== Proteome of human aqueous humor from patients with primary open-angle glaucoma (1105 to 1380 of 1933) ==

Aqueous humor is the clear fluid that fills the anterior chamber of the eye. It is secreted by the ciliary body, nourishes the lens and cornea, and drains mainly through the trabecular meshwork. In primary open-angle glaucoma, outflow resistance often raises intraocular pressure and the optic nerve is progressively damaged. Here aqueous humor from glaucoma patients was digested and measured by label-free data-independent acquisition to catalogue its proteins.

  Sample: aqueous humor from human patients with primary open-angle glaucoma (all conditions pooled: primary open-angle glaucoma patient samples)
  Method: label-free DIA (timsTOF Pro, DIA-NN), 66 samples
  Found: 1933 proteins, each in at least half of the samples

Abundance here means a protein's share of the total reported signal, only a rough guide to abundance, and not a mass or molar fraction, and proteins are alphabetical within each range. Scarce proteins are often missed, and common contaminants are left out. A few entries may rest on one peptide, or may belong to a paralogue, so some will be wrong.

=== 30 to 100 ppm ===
gene_name,protein_name
A2ML1,Alpha-2-macroglobulin-like protein 1
AHNAK,Neuroblast differentiation-associated protein AHNAK
ALDOB,Fructose-bisphosphate aldolase B
AP2B1,AP-2 complex subunit beta
ATOX1,Copper transport protein ATOX1
BMP3,Bone morphogenetic protein 3
CALB1,Calbindin
CALB2,Calretinin
CAPN1,Calpain-1 catalytic subunit
CD248,Endosialin
CDH7,Cadherin-7
CHADL,Chondroadherin-like protein
CNTN3,Contactin-3
COL14A1,Collagen alpha-1(XIV) chain
CRIM1,Cysteine-rich motor neuron 1 protein
CRYGB,Gamma-crystallin B
CXCL12,Stromal cell-derived factor 1
DDB1,DNA damage-binding protein 1
DMKN,Dermokine
EDN3,Endothelin-3
EFNA3,Ephrin-A3
ERP44,Endoplasmic reticulum resident protein 44
FAU,Ubiquitin-like FUBI-ribosomal protein eS30 fusion protein
FCGR2A,Low affinity immunoglobulin gamma Fc region receptor II-a
FLNA,Filamin-A
GAS1,Growth arrest-specific protein 1
GDI1,Rab GDP dissociation inhibitor alpha
GKN1,Gastrokine-1
GLDN,Gliomedin
GLG1,Golgi apparatus protein 1
GNPDA1,Glucosamine-6-phosphate deaminase 1
GPHA2,Glycoprotein hormone alpha-2
GSTM3,Glutathione S-transferase Mu 3
HSPE1,"10 kDa heat shock protein, mitochondrial"
IGLV3-27,Immunoglobulin lambda variable 3-27
ITM2C,Integral membrane protein 2C
KCTD12,BTB/POZ domain-containing protein KCTD12
KRT8,"Keratin, type II cytoskeletal 8"
LAMB1,Laminin subunit beta-1
LFNG,"Beta-1,3-N-acetylglucosaminyltransferase lunatic fringe"
LMNA,Prelamin-A/C
LTA4H,Leukotriene A-4 hydrolase
METRN,Meteorin
MRC1,Macrophage mannose receptor 1
MRC2,C-type mannose receptor 2
MXRA5,Matrix-remodeling-associated protein 5
MYL6,Myosin light polypeptide 6
NAXE,NAD(P)H-hydrate epimerase
NDNF,Protein NDNF
NQO1,NAD(P)H dehydrogenase [quinone] 1
PMEL,Melanocyte protein PMEL
PRDX5,"Peroxiredoxin-5, mitochondrial"
PSMB4,Proteasome subunit beta type-4
QSOX2,Sulfhydryl oxidase 2
RPS28,Small ribosomal subunit protein eS28
SORCS3,VPS10 domain-containing receptor SorCS3
SUMF1,Formylglycine-generating enzyme
SYT1,Synaptotagmin-1
TGFBR3,Transforming growth factor beta receptor type 3
XYLT2,Xylosyltransferase 2

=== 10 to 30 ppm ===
gene,protein_name
ABHD14A,Protein ABHD14A
ACE,Angiotensin-converting enzyme
ADAM17,Disintegrin and metalloproteinase domain-containing protein 17
ADAMDEC1,ADAM DEC1
ADAMTS5,A disintegrin and metalloproteinase with thrombospondin motifs 5
ADH7,All-trans-retinol dehydrogenase [NAD(+)] ADH7
ADIRF,Adipogenesis regulatory factor
ADM,Pro-adrenomedullin
AKR1C2,Aldo-keto reductase family 1 member C2
ALDH7A1,Alpha-aminoadipic semialdehyde dehydrogenase
AMIGO2,Amphoterin-induced protein 2
ANGPTL3,Angiopoietin-related protein 3
ANXA6,Annexin A6
APOB,Apolipoprotein B-100
BACE1,Beta-secretase 1
C16orf89,UPF0764 protein C16orf89
CAP1,Adenylyl cyclase-associated protein 1
CAPZA1,F-actin-capping protein subunit alpha-1
CAPZB,F-actin-capping protein subunit beta
CAST,Calpastatin
CBR1,Carbonyl reductase [NADPH] 1
CCDC80,Coiled-coil domain-containing protein 80
CCL15,C-C motif chemokine 15
CCL16,C-C motif chemokine 16
CCL21,C-C motif chemokine 21
CCN5,CCN family member 5
CD58,Lymphocyte function-associated antigen 3
CD96,T-cell surface protein tactile
CDH20,Cadherin-20
CHAD,Chondroadherin
CKB,Creatine kinase B-type
CNDP2,Cytosolic non-specific dipeptidase
COL11A1,Collagen alpha-1(XI) chain
COL16A1,Collagen alpha-1(XVI) chain
COL5A2,Collagen alpha-2(V) chain
CPA3,Mast cell carboxypeptidase A
CPA4,Carboxypeptidase A4
CPD,Carboxypeptidase D
CPM,Carboxypeptidase M
CRELD1,Protein disulfide isomerase CRELD1
CRIP1,Cysteine-rich protein 1
CRISPLD2,Cysteine-rich secretory protein LCCL domain-containing 2
CRYAB,Alpha-crystallin B chain
CSPG4,Chondroitin sulfate proteoglycan 4
CST4,Cystatin-S
CTSV,Cathepsin L2
CYCS,Cytochrome c
DEFA5,Defensin alpha 5
DMBT1,Scavenger receptor cysteine-rich domain-containing protein DMBT1
DSCAML1,Cell adhesion molecule DSCAML1
DSTN,Destrin
DYNLL2,"Dynein light chain 2, cytoplasmic"
ECI1,"Enoyl-CoA delta isomerase 1, mitochondrial"
ECM2,Extracellular matrix protein 2
EGFR,Epidermal growth factor receptor
EIF6,Eukaryotic translation initiation factor 6
ENG,Endoglin
EPHA7,Ephrin type-A receptor 7
EPHB2,Ephrin type-B receptor 2
ESD,S-formylglutathione hydrolase
F11R,Junctional adhesion molecule A
F13A1,Coagulation factor XIII A chain
F13B,Coagulation factor XIII B chain
FABP7,"Fatty acid-binding protein, brain"
FAM20B,Glycosaminoglycan xylosylkinase
FAM234B,Protein FAM234B
FAM3B,Protein FAM3B
FAP,Prolyl endopeptidase FAP
FIBCD1,Fibrinogen C domain-containing protein 1
FLT1,Vascular endothelial growth factor receptor 1
FOLR1,Folate receptor alpha
GALNT18,Polypeptide N-acetylgalactosaminyltransferase 18
GASK1A,Golgi-associated kinase 1A
GFRA1,GDNF family receptor alpha-1
GLRX,Glutaredoxin-1
GPC4,Glypican-4
GRB2,Growth factor receptor-bound protein 2
GUSB,Beta-glucuronidase
H1-4,Histone H1.4
H6PD,GDH/6PGL endoplasmic bifunctional protein
HAL,Histidine ammonia-lyase
HAVCR2,Hepatitis A virus cellular receptor 2
HDGF,Hepatoma-derived growth factor
HNRNPA1,Heterogeneous nuclear ribonucleoprotein A1
HNRNPA2B1,Heterogeneous nuclear ribonucleoproteins A2/B1
HPD,4-hydroxyphenylpyruvate dioxygenase
HS6ST3,Heparan-sulfate 6-O-sulfotransferase 3
HSPA12A,Heat shock 70 kDa protein 12A
IDUA,Alpha-L-iduronidase
IFI30,Gamma-interferon-inducible lysosomal thiol reductase
IFNAR2,Interferon alpha/beta receptor 2
IGHV1-45,Immunoglobulin heavy variable 1-45
IGHV3-13,Immunoglobulin heavy variable 3-13
IGHV3-53,Immunoglobulin heavy variable 3-53
IGKV1D-8,Immunoglobulin kappa variable 1D-8
IGKV2D-30,Immunoglobulin kappa variable 2D-30
IGLV2-33,Probable non-functional immunoglobulin lambda variable 2-33
IGLV5-37,Immunoglobulin lambda variable 5-37
IL1RN,Interleukin-1 receptor antagonist protein
ITFG1,T-cell immunomodulatory protein
JAML,Junctional adhesion molecule-like
KITLG,Kit ligand
LAMA2,Laminin subunit alpha-2
LASP1,LIM and SH3 domain protein 1
LHPP,Phospholysine phosphohistidine inorganic pyrophosphate phosphatase
LIPC,Hepatic triacylglycerol lipase
LOXL3,Lysyl oxidase homolog 3
LRP1B,Low-density lipoprotein receptor-related protein 1B
LRPAP1,Alpha-2-macroglobulin receptor-associated protein
LY6H,Lymphocyte antigen 6H
MAN1A2,"Mannosyl-oligosaccharide 1,2-alpha-mannosidase IB"
MENT,Protein MENT
MEPE,Matrix extracellular phosphoglycoprotein
METRNL,Meteorin-like protein
MFRP,Membrane frizzled-related protein
MGAT2,"Alpha-1,6-mannosyl-glycoprotein 2-beta-N-acetylglucosaminyltransferase"
MIA,Melanoma-derived growth regulatory protein
MMP3,Stromelysin-1
MMRN1,Multimerin-1
MYH9,Myosin-9
MYRF,Myelin regulatory factor
NECTIN2,Nectin-2
NECTIN4,Nectin-4
NHERF1,Na(+)/H(+) exchange regulatory cofactor NHE-RF1
NICOL1,NELL2-interacting cell ontogeny regulator 1
NOMO1,BOS complex subunit NOMO1
NPC1,NPC intracellular cholesterol transporter 1
NPPC,C-type natriuretic peptide
NRP2,Neuropilin-2
NSF,Vesicle-fusing ATPase
NT5E,5'-nucleotidase
NUDT5,ADP-sugar pyrophosphatase
NXPH1,Neurexophilin-1
NXPH4,Neurexophilin-4
PAPPA,Pappalysin-1
PCBD1,Pterin-4-alpha-carbinolamine dehydratase
PCDH17,Protocadherin-17
PCDH19,Protocadherin-19
PCDH7,Protocadherin-7
PCDH8,Protocadherin-8
PCDHGC3,Protocadherin gamma-C3
PCSK1,Neuroendocrine convertase 1
PDIA6,Protein disulfide-isomerase A6
PFN2,Profilin-2
PGM2,Phosphopentomutase
PIGR,Polymeric immunoglobulin receptor
PITHD1,PITH domain-containing protein 1
PLA2G2A,"Phospholipase A2, membrane associated"
PLA2R1,Secretory phospholipase A2 receptor
PLD4,5'-3' exonuclease PLD4
PLEC,Plectin
PLS3,Plastin-3
PODXL2,Podocalyxin-like protein 2
PPM1L,Protein phosphatase 1L
PRSS56,Serine protease 56
PSCA,Prostate stem cell antigen
PSMA3,Proteasome subunit alpha type-3
PSMA5,Proteasome subunit alpha type-5
PSMB2,Proteasome subunit beta type-2
PSMB3,Proteasome subunit beta type-3
PSMB5,Proteasome subunit beta type-5
PSME1,Proteasome activator complex subunit 1
PTPRT,Receptor-type tyrosine-protein phosphatase T
PTTG1IP,Pituitary tumor-transforming gene 1 protein-interacting protein
QPRT,Nicotinate-nucleotide pyrophosphorylase [carboxylating]
RAB7A,Ras-related protein Rab-7a
RDX,Radixin
RECK,Reversion-inducing cysteine-rich protein with Kazal motifs
RELT,Tumor necrosis factor receptor superfamily member 19L
RGMA,Repulsive guidance molecule A
RGMB,Repulsive guidance molecule B
RGN,Regucalcin
RNASE2,Non-secretory ribonuclease
RNASE3,Eosinophil cationic protein
RNH1,Ribonuclease inhibitor
RNPEP,Aminopeptidase B
ROBO2,Roundabout homolog 2
ROR2,Tyrosine-protein kinase transmembrane receptor ROR2
S100B,Protein S100-B
SBSPON,Somatomedin-B and thrombospondin type-1 domain-containing protein
SCARB2,Lysosome membrane protein 2
SCGB1A1,Uteroglobin
SCRG1,Scrapie-responsive protein 1
SDCBP,Syntenin-1
SDK1,Protein sidekick-1
SELP,P-selectin
SEMA3C,Semaphorin-3C
SEMA3G,Semaphorin-3G
SEMA4C,Semaphorin-4C
SERPINA12,Serpin A12
SERPINE1,Plasminogen activator inhibitor 1
SIL1,Nucleotide exchange factor SIL1
SKP1,S-phase kinase-associated protein 1
SLC24A4,Sodium/potassium/calcium exchanger 4
SLC25A5,ADP/ATP translocase 2
SMOC1,SPARC-related modular calcium-binding protein 1
SORT1,Sortilin
SPINK1,Serine protease inhibitor Kazal-type 1
SPINT1,Kunitz-type protease inhibitor 1
SPRN,Shadow of prion protein
STIP1,Stress-induced-phosphoprotein 1
TFRC,Transferrin receptor protein 1
TGFB3,Transforming growth factor beta-3 proprotein
THSD7A,Thrombospondin type-1 domain-containing protein 7A
TINAGL1,Tubulointerstitial nephritis antigen-like
TMED4,Transmembrane emp24 domain-containing protein 4
TNFSF13B,Tumor necrosis factor ligand superfamily member 13B
TP53I3,Quinone oxidoreductase PIG3
TPM3,Tropomyosin alpha-3 chain
TUBA3E,Tubulin alpha-3E chain
UBE2L3,Ubiquitin-conjugating enzyme E2 L3
UBE2N,Ubiquitin-conjugating enzyme E2 N
VEGFC,Vascular endothelial growth factor C
WBP2,WW domain-binding protein 2
ZBTB45,Zinc finger and BTB domain-containing protein 45
ZNF668/ZNF696,Zinc finger protein 668